**ABLIM1 (Actin binding LIM protein 1), Sus scrofa [A0A287BMM8]**

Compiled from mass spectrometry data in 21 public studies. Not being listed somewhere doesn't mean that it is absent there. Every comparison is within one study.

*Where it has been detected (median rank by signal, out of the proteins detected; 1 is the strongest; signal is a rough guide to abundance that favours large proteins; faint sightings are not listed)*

- heart left ventricle | rank 270 of 2400 (2 studies, 220 to 320)
- heart | rank 220 of 1400 (1 study)
- right ventricle | rank 680 of 5000 (1 study)
- left ventricle | rank 830 of 5000 (1 study)
- right atrium | rank 890 of 5200 (1 study)
- heart | rank 630 of 2400 (1 study)
- lung | rank 990 of 4600 (1 study)
- left atrium | rank 1100 of 5200 (1 study)
- lung lower lobe | rank 960 of 3200 (1 study)
- endometrium | rank 1200 of 5100 (1 study)
- cerebral cortex | rank 1200 of 4600 (1 study)
- lung upper lobe | rank 1000 of 2900 (1 study)
- caudate nucleus | rank 1300 of 5100 (1 study)
- anterior pituitary cells | rank 2100 of 6400 (1 study)
- lung | rank 1700 of 4200 (2 studies, 680 to 2800)
- kidney | rank 1600 of 3300 (1 study)
- peripheral blood mononuclear cells | rank 1600 of 2800 (1 study)
- longissimus dorsi muscle | rank 2200 of 5100 (1 study)
- pancreas | rank 2900 of 6500 (2 studies, 2100 to 3700)
- pancreatic ductal organoids | rank 3600 of 8300 (1 study)
- liver | rank 3000 of 5600 (1 study)
- pituitary gland | rank 4200 of 6400 (1 study)

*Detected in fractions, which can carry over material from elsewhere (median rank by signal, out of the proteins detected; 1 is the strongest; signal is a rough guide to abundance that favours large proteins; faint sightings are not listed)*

- heart, extracellular matrix | rank 66 of 530 (1 study)

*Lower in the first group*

- longissimus dorsi muscle of large-body Lijiang pigs | 6 months vs 0 months old, large-body Lijiang pigs | 1.8x (n=3)